## phosphoribosylglycinamide formyltransferase 1 (Os08g0500900), Oryza sativa

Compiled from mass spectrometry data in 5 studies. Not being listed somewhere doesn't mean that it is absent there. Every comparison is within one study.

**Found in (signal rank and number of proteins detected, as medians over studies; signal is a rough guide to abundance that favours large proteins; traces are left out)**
seed: #1900 of 6000 (1 study)
leaf: #3300 of 7700 (4 studies, 1900 to 7200)
seedling: #2800 of 4200 (1 study)